**TGGT1_231160 Uncharacterized protein in Toxoplasma gondii**

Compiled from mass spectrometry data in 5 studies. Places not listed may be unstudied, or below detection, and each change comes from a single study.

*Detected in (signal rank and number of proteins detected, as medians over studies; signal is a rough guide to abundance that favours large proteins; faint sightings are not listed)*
* tachyzoites	#630 of 4400 (3 studies, 340 to 1600)
* cultured cells	#670 of 2600 (1 study)

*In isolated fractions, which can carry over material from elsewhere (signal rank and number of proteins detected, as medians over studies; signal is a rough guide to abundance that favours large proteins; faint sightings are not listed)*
* tachyzoites, cytoskeleton	#23 of 980 (1 study)